# Gallus gallus AKR7A2 – Aldo-keto reductase family 7 like (gene/pseudogene)

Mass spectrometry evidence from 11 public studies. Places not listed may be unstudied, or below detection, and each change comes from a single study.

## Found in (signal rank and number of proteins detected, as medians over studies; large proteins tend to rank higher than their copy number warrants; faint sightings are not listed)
* liver [rank 390 of 3300 (2 studies, 160 to 630)]
* breast muscle [rank 340 of 1300 (1 study)]
* brain [rank 1100 of 6300 (1 study)]
* DT40 cells [rank 1100 of 5100 (2 studies, 570 to 1700)]
* chondrogenic micromass culture [rank 1500 of 5900 (1 study)]
* midbrain [rank 1800 of 5800 (1 study)]
* bursa of Fabricius (Gallus gallus with Reticuloendotheliosis virus) [rank 2100 of 5600 (1 study)]

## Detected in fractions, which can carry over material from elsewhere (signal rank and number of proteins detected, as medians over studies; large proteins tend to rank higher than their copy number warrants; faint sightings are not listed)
* pectoralis major muscle, sarcoplasmic reticulum [rank 450 of 1700 (1 study)]
* DT40 cells, chromatin [rank 1100 of 4200 (1 study)]

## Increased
* day 6 vs day 1 of chondrogenic culture [chondrogenic micromass cultures from chicken embryonic limb bud chondroprogenitor cells]: 1.6× (n=3)

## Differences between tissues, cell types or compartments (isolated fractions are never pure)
* migrasomes (collagen) vs cell body [Gallus gallus embryo cells]: 1.7× lower (n=3)
* migrasomes (trypsin) vs cell body [Gallus gallus embryo cells]: 1.5× lower (n=2)